**Escherichia coli coaBC Coenzyme A biosynthesis bifunctional protein CoaBC**

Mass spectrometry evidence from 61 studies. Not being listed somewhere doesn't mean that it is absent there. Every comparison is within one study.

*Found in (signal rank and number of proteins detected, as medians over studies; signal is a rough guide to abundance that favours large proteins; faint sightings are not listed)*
- cultured cells (Escherichia coli with Escherichia virus T7) [rank 770 of 2700 (1 study)]
- cultured cells (Escherichia coli with Piromyces finnis) [rank 740 of 1600 (1 study)]
- cultured cells [rank 840 of 1900 (50 studies, middle half 710 to 970)]
- biofilm [rank 1100 of 2200 (2 studies, 900 to 1300)]
- cultured cells (Escherichia coli with Escherichia phage hildybeyeler) [rank 1200 of 2400 (1 study)]

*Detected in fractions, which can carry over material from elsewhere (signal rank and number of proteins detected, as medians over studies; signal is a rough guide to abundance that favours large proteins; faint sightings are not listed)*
- cultured cells, soluble high molecular weight fraction [rank 360 of 1800 (1 study)]
- cultured cells, membrane vesicles, gradient fraction 11 [rank 550 of 1900 (1 study)]

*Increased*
- periplasmic hGH production (DsbA signal peptide) vs empty vector [Escherichia coli W3110 Δrha cells carrying a rhamnose-inducible expression vector, grown in LB]: 1.8× (n=3)
- periplasmic hGH production (OmpA signal peptide) vs empty vector [Escherichia coli W3110 Δrha cells carrying a rhamnose-inducible expression vector, grown in LB]: 2.2× (n=3)
- EPEC-0 infection (2 h) vs uninfected [human SNU-C5 colorectal cancer cells]: 7× (n=2)
- EPEC-1 infection (2 h) vs uninfected [human SNU-C5 colorectal cancer cells]: 35× (n=2)
- EPEC-2 infection (2 h) vs uninfected [human SNU-C5 colorectal cancer cells]: 30× (n=2)
- EPEC-1 TirAA infection (2 h) vs uninfected [human SNU-C5 colorectal cancer cells]: 44× (n=2)

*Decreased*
- K4M* strain vs K4e parental strain [engineered formatotrophic Escherichia coli K4 strains]: 1.6× (n=3)
- strain LY177 vs strain BW25113, both in glucose [Escherichia coli cells grown in M9 minimal medium]: 2× (n=3)

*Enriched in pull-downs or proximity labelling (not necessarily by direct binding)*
- probe A-PM-P2 50 µM vs DMSO [probe-labelled Escherichia coli K-12 cells, avidin pull-down]: 2.7× (n=4)
- PL4 probe enrichment vs DMSO [probe-labelled proteins enriched from live Escherichia coli K12 ΔpdxJ cells]: 2.5× (n=3)
- PL5 probe enrichment vs DMSO [probe-labelled proteins enriched from live Escherichia coli K12 ΔpdxJ cells]: 4.2× (n=3)
- PL7 probe enrichment vs DMSO [probe-labelled proteins enriched from live Escherichia coli K12 ΔpdxJ cells]: 3.5× (n=3)
- PL8 probe enrichment vs DMSO [probe-labelled proteins enriched from live Escherichia coli K12 ΔpdxJ cells]: 4.9× (n=3)
- PL10 probe enrichment vs DMSO [probe-labelled proteins enriched from live Escherichia coli K12 ΔpdxJ cells]: 2.1× (n=3)
- phosphohistidine analog probe pull-down vs methyl control probe pull-down [photoaffinity probe streptavidin pull-downs from Escherichia coli K-12 lysate]: 2.7× (n=3)